Title: Krt24 (Keratin, type I cytoskeletal 24), Mus musculus

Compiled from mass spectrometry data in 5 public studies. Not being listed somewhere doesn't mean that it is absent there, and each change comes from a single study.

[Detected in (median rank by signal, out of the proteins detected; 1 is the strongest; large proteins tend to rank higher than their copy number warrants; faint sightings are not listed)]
saliva  rank 84 of 2700 (1 study)
forepaw  rank 92 of 1800 (1 study)
tear fluid  rank 96 of 1100 (1 study)
ear dermis  rank 230 of 2000 (1 study)
oral lavage  rank 89 of 200 (1 study)
back skin  rank 2200 of 3600 (1 study)

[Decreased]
RDEB vs wild type, 3-4 weeks old — forepaws of mice — 8.4x (n=3)
RDEB vs wild type, 10 weeks old — forepaws of mice — 13x (n=3)